# DG 40:6

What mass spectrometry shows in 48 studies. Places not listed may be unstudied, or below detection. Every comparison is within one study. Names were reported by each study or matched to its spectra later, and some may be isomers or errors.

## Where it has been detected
- blood plasma (Homo sapiens) — 7 studies
- liver (Mus musculus) — 5 studies
- blood serum (Homo sapiens) — 4 studies
- retina (Mus musculus) — 3 studies
- sciatic nerve (Mus musculus) — 3 studies
- Huh-7 Lok cells (Homo sapiens) — 2 studies
- kidney (Mus musculus) — 2 studies
- blood plasma (Mus musculus) — 2 studies
- skeletal muscle (Mus musculus) — 2 studies
- heart (Mus musculus) — 2 studies
- eggs (Aedes albopictus) — 1 study
- Huh7 cells (Homo sapiens) — 1 study
- GSC 8-11 cells (Homo sapiens) — 1 study
- skeletal muscle (Homo sapiens) — 1 study
- muscle (Homo sapiens) — 1 study
- liver (Homo sapiens) — 1 study
- subcutaneous adipose tissue (Homo sapiens) — 1 study
- visceral adipose tissue (Homo sapiens) — 1 study
- prostate (Homo sapiens) — 1 study
- BE(2) cells (Homo sapiens) — 1 study
- CHLA-122 cells (Homo sapiens) — 1 study
- CHLA-15 cells (Homo sapiens) — 1 study
- hepatocytes (Homo sapiens) — 1 study
- aortic valve (Homo sapiens) — 1 study
- frontal cortex (Homo sapiens) — 1 study
- temporal cortex (Brodmann area 38) (Homo sapiens) — 1 study
- Hep3B cells (Homo sapiens) — 1 study
- glioblastoma stem cells (Homo sapiens) — 1 study
- proximal small intestine (Mus musculus) — 1 study
- distal small intestine (Mus musculus) — 1 study
- dorsal root ganglion (Mus musculus) — 1 study
- macrophages (Mus musculus) — 1 study
- epididymal adipose tissue (Mus musculus) — 1 study
- cerebral cortex (Mus musculus) — 1 study
- cecum (Mus musculus) — 1 study
- cecum (Mus musculus with Bacteroides thetaiotaomicron) — 1 study
- blood serum (Mus musculus) — 1 study
- inguinal adipose tissue (Mus musculus) — 1 study
- perigonadal adipose tissue (Mus musculus) — 1 study
- cerebrum (Mus musculus) — 1 study
- blood plasma (Rattus norvegicus) — 1 study
- supraspinatus muscle (Rattus norvegicus) — 1 study
- distal colon (Rattus norvegicus) — 1 study
- colon (Rattus norvegicus) — 1 study
- intestinal neoplasm (Rattus norvegicus) — 1 study

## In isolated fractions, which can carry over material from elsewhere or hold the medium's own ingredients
- corpus luteum, lipid droplets (Bos taurus) — 1 study
- frontal cortex, extracellular vesicles (Homo sapiens) — 1 study

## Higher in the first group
- fibrotic vs mildly diseased section — tricuspid aortic valve tissue from female patients with fibro-calcific aortic valve disease — 1.9× (n=6)
- calcific vs mildly diseased section — tricuspid aortic valve tissue from female patients with fibro-calcific aortic valve disease — 2.7× (n=6)
- calcific vs mildly diseased section — tricuspid aortic valve tissue from male patients with fibro-calcific aortic valve disease — 2.1× (n=8)
- calcific vs mildly diseased section — bicuspid aortic valve tissue from female patients with fibro-calcific aortic valve disease — 3.6× (n=4)
- calcific vs mildly diseased section — bicuspid aortic valve tissue from male patients with fibro-calcific aortic valve disease — 2.8× (n=4)
- db/db diabetic vs db/m control — blood plasma of mice — 3.6× (n=5)
- TgLC vs TgL mice after tamoxifen, both fasted — serum of adult mice — 1.8× (n=4)
- fish oil vs no fish oil, both with AOM — colon of rats — 2× (n=3)
- fish oil vs no fish oil, without tumor — distal colon of rats — 2.6× (n=3)
- CMPD1 (25 µM, 14 days) persister cells vs untreated parent cells — human RKI1 patient-derived glioblastoma stem cells — 2.7× (n=3)
- oleic acid (24 h) vs basal medium, in wild-type PNPLA3 cells — human Hep3B cells expressing wild-type PNPLA3 — 3× (n=12)
- oleic acid (24 h) vs basal medium, in PNPLA3(I148M) cells — human Hep3B cells expressing PNPLA3(I148M) — 2.6× (n=12)

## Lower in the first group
- db/db diabetic vs db/m control — retina of mice — 1.7× (n=10)
- 10 days after rotator cuff tear vs before tear — left supraspinatus muscle of rats — 1.7× (n=5)
- 60 days after rotator cuff tear vs before tear — left supraspinatus muscle of rats — 1.9× (n=5)